Ethyl glucuronide

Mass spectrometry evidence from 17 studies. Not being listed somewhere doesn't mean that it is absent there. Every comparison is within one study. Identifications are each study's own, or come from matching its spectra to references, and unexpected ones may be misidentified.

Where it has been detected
  blood plasma (Mus musculus)	5 studies
  blood plasma (Homo sapiens)	4 studies
  urine (Homo sapiens)	3 studies
  feces (Mus musculus)	2 studies
  blood serum (Mus musculus)	2 studies
  blood serum (Homo sapiens)	1 study
  blood (Homo sapiens)	1 study
  small intestine contents (Mus musculus)	1 study
  blood plasma (Mus musculus with Plasmodium chabaudi)	1 study
  colon mucosa (Mus musculus)	1 study
  portal vein plasma (Mus musculus)	1 study
  cecal contents (Mus musculus)	1 study

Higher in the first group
  serum of adult male C57BL/6J mice | offspring high-fat diet vs control diet, mothers on control diet | 3.6× (n=7)
  cecal contents of male 129S1 mice fed a high-fat diet vs cecal contents of male C57BL/6J mice fed a high-fat diet | 129S1 vs C57BL/6J | 1.7× (n=6)

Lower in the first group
  urine of healthy omnivorous adult women | 4-day vegetarian diet vs habitual omnivorous diet | 5× (n=35)